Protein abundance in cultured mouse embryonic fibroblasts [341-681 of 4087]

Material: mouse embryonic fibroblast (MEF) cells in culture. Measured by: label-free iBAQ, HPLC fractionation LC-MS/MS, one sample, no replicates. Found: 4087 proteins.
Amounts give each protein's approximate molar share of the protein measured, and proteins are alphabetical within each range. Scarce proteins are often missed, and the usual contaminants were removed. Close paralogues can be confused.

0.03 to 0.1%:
Gene name	Protein name
Abracl	Costars family protein ABRACL
Acaa1a	3-ketoacyl-CoA thiolase A, peroxisomal
Acadm	Medium-chain specific acyl-CoA dehydrogenase, mitochondrial
Acads	Short-chain specific acyl-CoA dehydrogenase, mitochondrial
Acadvl	Very long-chain specific acyl-CoA dehydrogenase, mitochondrial
Akap12	A-kinase anchor protein 12
Aldh18a1	Delta-1-pyrroline-5-carboxylate synthase
Alyref	THO complex subunit 4
Anxa5	Annexin A5
Ap2b1	AP-2 complex subunit beta
Ap2m1	AP-2 complex subunit mu
Arhgdia	Rho GDP-dissociation inhibitor 1
Arl8a	ADP-ribosylation factor-like protein 8A
Arpc2	Actin-related protein 2/3 complex subunit 2
Arpc3	Actin-related protein 2/3 complex subunit 3
Arpc5	Actin-related protein 2/3 complex subunit 5
Asph	Aspartyl/asparaginyl beta-hydroxylase
Atl3	Atlastin-3
Atp1a1	Sodium/potassium-transporting ATPase subunit alpha-1
Atp1b3	Sodium/potassium-transporting ATPase subunit beta-3
Atp2a2	Sarcoplasmic/endoplasmic reticulum calcium ATPase 2
Atp5f1d	ATP synthase F(1) complex subunit delta, mitochondrial
Atp5if1	ATPase inhibitor, mitochondrial
Bcap31	B-cell receptor-associated protein 31
Bgn	Biglycan
Btf3	Transcription factor BTF3
Bud31	Protein BUD31 homolog
C1qbp	Complement component 1 Q subcomponent-binding protein, mitochondrial
Cap1	Adenylyl cyclase-associated protein 1
Capns1	Calpain small subunit 1
Caprin1	Caprin-1
Capza1	F-actin-capping protein subunit alpha-1
Capza2	F-actin-capping protein subunit alpha-2
Capzb	F-actin-capping protein subunit beta
Cat	Catalase
Cav1	Caveolin-1
Cbx3	Chromobox protein homolog 3
Cct2	T-complex protein 1 subunit beta
Cct3	T-complex protein 1 subunit gamma
Cct6a	T-complex protein 1 subunit zeta
Cct7	T-complex protein 1 subunit eta
Cct8	T-complex protein 1 subunit theta
Cd63	CD63 antigen
Cdc42	Cell division control protein 42 homolog
Chchd2	Coiled-coil-helix-coiled-coil-helix domain-containing protein 2
Clic1	Chloride intracellular channel protein 1
Clta	Clathrin light chain A
Cnbp	CCHC-type zinc finger nucleic acid binding protein
Cnpy2	Protein canopy homolog 2
Colgalt1	Procollagen galactosyltransferase 1
Copz1	Coatomer subunit zeta-1
Coro1b	Coronin-1B
Coro1c	Coronin-1C
Cox6a1	Cytochrome c oxidase subunit 6A1, mitochondrial
Cox7a2	Cytochrome c oxidase subunit 7A2, mitochondrial
Csrp2	Cysteine and glycine-rich protein 2
Cstb	Cystatin-B
Ctnna1	Catenin alpha-1
Ctnnb1	Catenin beta-1
Ctnnd1	Catenin delta-1
Ctsb	Cathepsin B
Cttn	Src substrate cortactin
Cyb5b	Cytochrome b5 type B
Dad1	Dolichyl-diphosphooligosaccharide--protein glycosyltransferase subunit DAD1
Dazap1	DAZ-associated protein 1
Dbi	Acyl-CoA-binding protein
Dbn1	Drebrin
Ddx1	ATP-dependent RNA helicase DDX1
Ddx5	Probable ATP-dependent RNA helicase DDX5
Dlat	Dihydrolipoyllysine-residue acetyltransferase component of pyruvate dehydrogenase complex, mitochondrial
Dnajb11	DnaJ homolog subfamily B member 11
Dnajc3	DnaJ homolog subfamily C member 3
Dpysl2	Dihydropyrimidinase-related protein 2
Dync1h1	Cytoplasmic dynein 1 heavy chain 1
Dync1i2	Cytoplasmic dynein 1 intermediate chain 2
Dynlt1	Dynein light chain Tctex-type 1
Ebp	3-beta-hydroxysteroid-Delta(8),Delta(7)-isomerase
Ech1	Delta(3,5)-Delta(2,4)-dienoyl-CoA isomerase, mitochondrial
Echs1	Enoyl-CoA hydratase, mitochondrial
Ehd2	EH domain-containing protein 2
Eif1ax	Eukaryotic translation initiation factor 1A, X-chromosomal
Eif2s1	Eukaryotic translation initiation factor 2 subunit 1
Eif2s3x	Eukaryotic translation initiation factor 2 subunit 3, X-linked
Eif3f	Eukaryotic translation initiation factor 3 subunit F
Eif3i	Eukaryotic translation initiation factor 3 subunit I
Elavl1	ELAV-like protein 1
Emd	Emerin
Epb41l3	Band 4.1-like protein 3
Ergic1	Endoplasmic reticulum-Golgi intermediate compartment protein 1
Erp29	Endoplasmic reticulum resident protein 29
Faf2	FAS-associated factor 2
Fam162a	Protein FAM162A
Fbl	rRNA 2'-O-methyltransferase fibrillarin
Fh	Fumarate hydratase, mitochondrial
Fhl1	Four and a half LIM domains protein 1
Fkbp11	Peptidyl-prolyl cis-trans isomerase FKBP11
Fkbp1a	Peptidyl-prolyl cis-trans isomerase FKBP1A
Flnc	Filamin-C
Fn1	Fibronectin
Fscn1	Fascin
G3bp1	Ras GTPase-activating protein-binding protein 1
Gatd3	Glutamine amidotransferase-like class 1 domain-containing protein 3, mitochondrial
Glg1	Golgi apparatus protein 1
Glrx5	Glutaredoxin-related protein 5, mitochondrial
Gng5	Guanine nucleotide-binding protein G(I)/G(S)/G(O) subunit gamma-5
Gpx8	Probable glutathione peroxidase 8
Grpel1	GrpE protein homolog 1, mitochondrial
Gstp1	Glutathione S-transferase P 1
Hadh	Hydroxyacyl-coenzyme A dehydrogenase, mitochondrial
Hmga1	High mobility group protein HMG-I/HMG-Y
Hmox1	Heme oxygenase 1
Hnrnpc	Heterogeneous nuclear ribonucleoproteins C1/C2
Hnrnpm	Heterogeneous nuclear ribonucleoprotein M
Hsd17b10	3-hydroxyacyl-CoA dehydrogenase type-2
Hyou1	Hypoxia up-regulated protein 1
Idh3a	Isocitrate dehydrogenase [NAD] subunit alpha, mitochondrial
Idh3g	Isocitrate dehydrogenase [NAD] subunit gamma 1, mitochondrial
Ilk	Scaffold protein ILK
Immt	MICOS complex subunit Mic60
Itga5	Integrin alpha-5
Khdrbs1	KH domain-containing, RNA-binding, signal transduction-associated protein 1
Kras	GTPase KRas
Lamp2	Lysosome-associated membrane glycoprotein 2
Lamtor1	Ragulator complex protein LAMTOR1
Lamtor3	Ragulator complex protein LAMTOR3
Lamtor5	Ragulator complex protein LAMTOR5
Lima1	LIM domain and actin-binding protein 1
Lims1	LIM and senescent cell antigen-like-containing domain protein 1
Lman2	Vesicular integral-membrane protein VIP36
Lmnb1	Lamin-B1
Lrpap1	Alpha-2-macroglobulin receptor-associated protein
Map4	Microtubule-associated protein 4
Mapre1	Microtubule-associated protein RP/EB family member 1
Matr3	Matrin-3
Mesd	LRP chaperone MESD
Mfge8	Lactadherin
Mlec	Malectin
Mrpl12	Large ribosomal subunit protein bL12m
Mtch2	Mitochondrial carrier homolog 2
Mtpn	Myotrophin
Myh10	Myosin-10
Myl9	Myosin regulatory light polypeptide 9
Ncl	Nucleolin
Ndufa12	NADH dehydrogenase [ubiquinone] 1 alpha subcomplex subunit 12
Ndufa13	NADH dehydrogenase [ubiquinone] 1 alpha subcomplex subunit 13
Ndufa3	NADH dehydrogenase [ubiquinone] 1 alpha subcomplex subunit 3
Ndufa5	NADH dehydrogenase [ubiquinone] 1 alpha subcomplex subunit 5
Ndufa6	NADH dehydrogenase [ubiquinone] 1 alpha subcomplex subunit 6
Ndufb1	NADH dehydrogenase [ubiquinone] 1 beta subcomplex subunit 1
Ndufb10	NADH dehydrogenase [ubiquinone] 1 beta subcomplex subunit 10
Ndufb4	NADH dehydrogenase [ubiquinone] 1 beta subcomplex subunit 4
Ndufs1	NADH-ubiquinone oxidoreductase 75 kDa subunit, mitochondrial
Ndufs3	NADH dehydrogenase [ubiquinone] iron-sulfur protein 3, mitochondrial
Ndufs5	NADH dehydrogenase [ubiquinone] iron-sulfur protein 5
Ndufs6	NADH dehydrogenase [ubiquinone] iron-sulfur protein 6, mitochondrial
Ndufv1	NADH dehydrogenase [ubiquinone] flavoprotein 1, mitochondrial
Nedd4	E3 ubiquitin-protein ligase NEDD4
Niban2	Protein Niban 2
Nme1	Nucleoside diphosphate kinase A
Nme2	Nucleoside diphosphate kinase B
Nucb1	Nucleobindin-1
Ogdh	2-oxoglutarate dehydrogenase complex component E1
Oxct1	Succinyl-CoA:3-ketoacid coenzyme A transferase 1, mitochondrial
P3h1	Prolyl 3-hydroxylase 1
P4ha2	Prolyl 4-hydroxylase subunit alpha-2
Pa2g4	Proliferation-associated protein 2G4
Pawr	PRKC apoptosis WT1 regulator protein
Pcbp2	Poly(rC)-binding protein 2
Pck2	Phosphoenolpyruvate carboxykinase [GTP], mitochondrial
Pdha1	Pyruvate dehydrogenase E1 component subunit alpha, somatic form, mitochondrial
Pdlim7	PDZ and LIM domain protein 7
Pebp1	Phosphatidylethanolamine-binding protein 1
Pgk1	Phosphoglycerate kinase 1
Pitrm1	Presequence protease, mitochondrial
Plod3	Multifunctional procollagen lysine hydroxylase and glycosyltransferase LH3
Por	NADPH--cytochrome P450 reductase
Praf2	PRA1 family protein 2
Prdx3	Thioredoxin-dependent peroxide reductase, mitochondrial
Prpf19	Pre-mRNA-processing factor 19
Psap	Prosaposin
Psma4	Proteasome subunit alpha type-4
Psma5	Proteasome subunit alpha type-5
Psmb6	Proteasome subunit beta type-6
Ptk7	Inactive tyrosine-protein kinase 7
Rab11b	Ras-related protein Rab-11B
Rab14	Ras-related protein Rab-14
Rab18	Ras-related protein Rab-18
Rab2a	Ras-related protein Rab-2A
Rab5c	Ras-related protein Rab-5C
Ralb	Ras-related protein Ral-B
Ranbp1	Ran-specific GTPase-activating protein
Rbbp4	Histone-binding protein RBBP4
Rbmxl1	RNA binding motif protein, X-linked-like-1
Rpl36a	Large ribosomal subunit protein eL42
Rrbp1	Ribosome-binding protein 1
Rsl1d1	Ribosomal L1 domain-containing protein 1
Rtcb	RNA-splicing ligase RtcB homolog
Rtn4	Reticulon-4
RTRAF	RNA transcription, translation and transport factor protein
Sar1a	Small COPII coat GTPase SAR1A
Sdhb	Succinate dehydrogenase [ubiquinone] iron-sulfur subunit, mitochondrial
Sec13	Protein SEC13 homolog
Sec23a	Protein transport protein Sec23A
Sec61a1	Protein transport protein Sec61 subunit alpha isoform 1
Septin9	Septin-9
Sfxn1	Sideroflexin-1
Sfxn3	Sideroflexin-3
Sh3bgrl	Adapter Sh3bgrl
Slc25a11	Mitochondrial 2-oxoglutarate/malate carrier protein
Slc39a7	Zinc transporter SLC39A7
Snrpd2	Small nuclear ribonucleoprotein Sm D2
Snrpe	Small nuclear ribonucleoprotein E
Snx3	Sorting nexin-3
Sod2	Superoxide dismutase [Mn], mitochondrial
Spcs2	Signal peptidase complex subunit 2
Sptan1	Spectrin alpha chain, non-erythrocytic 1
Sptbn1	Spectrin beta chain, non-erythrocytic 1
Srprb	Signal recognition particle receptor subunit beta
Srsf1	Serine/arginine-rich splicing factor 1
Ssr1	Translocon-associated protein subunit alpha
Stt3a	Dolichyl-diphosphooligosaccharide--protein glycosyltransferase subunit STT3A
Surf4	Surfeit locus protein 4
Syncrip	Heterogeneous nuclear ribonucleoprotein Q
Tcp1	T-complex protein 1 subunit alpha
Tecr	Very-long-chain enoyl-CoA reductase
Thbs1	Thrombospondin-1
Tkt	Transketolase
Tm9sf2	Transmembrane 9 superfamily member 2
Tma7	Translation machinery-associated protein 7
Tmed2	Transmembrane emp24 domain-containing protein 2
Tmsb4x	Thymosin beta-4
Tmx1	Thioredoxin-related transmembrane protein 1
Tomm22	Mitochondrial import receptor subunit TOM22 homolog
Tomm40	Mitochondrial import receptor subunit TOM40 homolog
Tpi1	Triosephosphate isomerase
Tpm3	Tropomyosin alpha-3 chain
Trim28	Transcription intermediary factor 1-beta
Txn	Thioredoxin
Txndc12	Thioredoxin domain-containing protein 12
U2af2	Splicing factor U2AF 65 kDa subunit
Ube2n	Ubiquitin-conjugating enzyme E2 N
Ufm1	Ubiquitin-fold modifier 1
Uggt1	UDP-glucose:glycoprotein glucosyltransferase 1
Uqcrc2	Cytochrome b-c1 complex subunit 2, mitochondrial
Uqcrh	Cytochrome b-c1 complex subunit 6, mitochondrial
Uqcrq	Cytochrome b-c1 complex subunit 8
Vapa	Vesicle-associated membrane protein-associated protein A
Vapb	Vesicle-associated membrane protein-associated protein B
Vasp	Vasodilator-stimulated phosphoprotein
Vat1	Synaptic vesicle membrane protein VAT-1 homolog
Vdac3	Non-selective voltage-gated ion channel VDAC3
Yipf5	Protein YIPF5
Ywhab	14-3-3 protein beta/alpha
Ywhag	14-3-3 protein gamma
Ywhah	14-3-3 protein eta
Ywhaq	14-3-3 protein theta
Zmpste24	CAAX prenyl protease 1 homolog

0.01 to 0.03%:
Gene	Name
Acadsb	Short/branched chain specific acyl-CoA dehydrogenase, mitochondrial
Acot9	Acyl-coenzyme A thioesterase 9, mitochondrial
Actr1b	Beta-centractin
Aifm1	Apoptosis-inducing factor 1, mitochondrial
Ak1	Adenylate kinase isoenzyme 1
Arcn1	Coatomer subunit delta
Arf6	ADP-ribosylation factor 6
Atp6v0c	V-type proton ATPase 16 kDa proteolipid subunit c
Ccdc47	PAT complex subunit CCDC47
Cct4	T-complex protein 1 subunit delta
Cct5	T-complex protein 1 subunit epsilon
Cd9	CD9 antigen
Chchd3	MICOS complex subunit Mic19
Clic4	Chloride intracellular channel protein 4
Col12a1	Collagen alpha-1(XII) chain
Copa	Coatomer subunit alpha
Copb1	Coatomer subunit beta
Copb2	Coatomer subunit beta'
Crtap	Cartilage-associated protein
Decr1	2,4-dienoyl-CoA reductase [(3E)-enoyl-CoA-producing], mitochondrial
Dhx9	ATP-dependent RNA helicase A
Dlst	Dihydrolipoyllysine-residue succinyltransferase component of 2-oxoglutarate dehydrogenase complex, mitochondrial
Dpysl3	Dihydropyrimidinase-related protein 3
Eif4a3	Eukaryotic initiation factor 4A-III
Eif4h	Eukaryotic translation initiation factor 4H
Eif6	Eukaryotic translation initiation factor 6
Elovl1	Very long chain fatty acid elongase 1
Esyt1	Extended synaptotagmin-1
Etf1	Eukaryotic peptide chain release factor subunit 1
Ethe1	Persulfide dioxygenase ETHE1, mitochondrial
Fhl2	Four and a half LIM domains protein 2
Fstl1	Follistatin-related protein 1
Gdi2	Rab GDP dissociation inhibitor beta
Gna11	Guanine nucleotide-binding protein subunit alpha-11
Gnas	Guanine nucleotide-binding protein G(s) subunit alpha isoforms short
Hsd17b4	Peroxisomal multifunctional enzyme type 2
Khsrp	Far upstream element-binding protein 2
Kpnb1	Importin subunit beta-1
Lamp1	Lysosome-associated membrane glycoprotein 1
Lgals3bp	Galectin-3-binding protein
Macroh2a1	Core histone macro-H2A.1
Me1	NADP-dependent malic enzyme
Micos13	MICOS complex subunit MIC13
Mtarc2	Mitochondrial amidoxime reducing component 2
Mybbp1a	Myb-binding protein 1A
Nap1l1	Nucleosome assembly protein 1-like 1
Napa	Alpha-soluble NSF attachment protein
Ncln	BOS complex subunit NCLN
Ndufa9	NADH dehydrogenase [ubiquinone] 1 alpha subcomplex subunit 9, mitochondrial
Ndufab1	Acyl carrier protein, mitochondrial
Nsdhl	Sterol-4-alpha-carboxylate 3-dehydrogenase, decarboxylating
P3h3	Prolyl 3-hydroxylase 3
Pdhb	Pyruvate dehydrogenase E1 component subunit beta, mitochondrial
Plod1	Procollagen-lysine,2-oxoglutarate 5-dioxygenase 1
Plp2	Proteolipid protein 2
Psma2	Proteasome subunit alpha type-2
Psma7	Proteasome subunit alpha type-7
Psmc4	26S proteasome regulatory subunit 6B
Pycr2	Pyrroline-5-carboxylate reductase 2
Rab10	Ras-related protein Rab-10
Rab21	Ras-related protein Rab-21
Raly	RNA-binding protein Raly
Rbbp7	Histone-binding protein RBBP7
Sarnp	SAP domain-containing ribonucleoprotein
Scp2	Sterol carrier protein 2
Sec31a	Protein transport protein Sec31A
Set	Protein SET
Sf3b5	Splicing factor 3B subunit 5
Sfn	14-3-3 protein sigma
Sgpl1	Sphingosine-1-phosphate lyase 1
Slc25a1	Tricarboxylate transport protein, mitochondrial
Slirp	SRA stem-loop-interacting RNA-binding protein, mitochondrial
Snrpc	U1 small nuclear ribonucleoprotein C
Snu13	NHP2-like protein 1
Srsf5	Serine/arginine-rich splicing factor 5
Srsf7	Serine/arginine-rich splicing factor 7
Sucla2	Succinate--CoA ligase [ADP-forming] subunit beta, mitochondrial
Timm13	Mitochondrial import inner membrane translocase subunit Tim13
Trap1	Heat shock protein 75 kDa, mitochondrial
Tubb2b	Tubulin beta-2B chain
Tubb6	Tubulin beta-6 chain
Ube2i	SUMO-conjugating enzyme UBC9
Ube2l3	Ubiquitin-conjugating enzyme E2 L3
Vcl	Vinculin